## CHLD Magnesium-chelatase subunit ChlD, chloroplastic in Oryza sativa

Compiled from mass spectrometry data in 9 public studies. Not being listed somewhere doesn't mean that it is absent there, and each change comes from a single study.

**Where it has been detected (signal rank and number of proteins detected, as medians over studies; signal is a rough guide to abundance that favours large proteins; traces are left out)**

• leaf	no. 870 of 6200 (7 studies, 300 to 3500)
• leaf (Oryza sativa with Magnaporthe oryzae)	no. 910 of 1600 (1 study)
• seedling	no. 2100 of 4200 (1 study)
• shoot	no. 2600 of 4300 (1 study)
• shoot (Oryza sativa with Rhizoctonia solani)	no. 2800 of 4300 (1 study)

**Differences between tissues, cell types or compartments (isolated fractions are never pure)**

• Oryza sativa; seed vs leaf: 4.2x lower (n=3)